Title: B3 domain-containing transcription repressor VAL1 (VAL1) in Arabidopsis thaliana

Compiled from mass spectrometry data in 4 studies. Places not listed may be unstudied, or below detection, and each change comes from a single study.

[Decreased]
• 8-day-old dark-grown seedlings of Arabidopsis thaliana | lon1-1 mutant vs wild type Col-0 | 1.8× (n=3)
• Arabidopsis thaliana plants | carbon starvation vs control with carbon, in atg5 knockout | quantified only in atg5 control (n=4)

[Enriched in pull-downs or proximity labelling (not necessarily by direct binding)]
• biotin-labelled streptavidin pull-downs from transgenic Arabidopsis thaliana seedlings expressing nuclear TurboID-YFP | histone H2B-TurboID pull-down vs nuclear TurboID-YFP control | 3.6× (n=3)
• GFP-trap pull-downs from nuclei of Arabidopsis thaliana shoot tissue | AP1 pull-down vs YFP alone | 5.2× (n=3)
• GFP-trap pull-downs from nuclei of Arabidopsis thaliana shoot tissue | CHR4 pull-down vs YFP alone | 5.4× (n=3)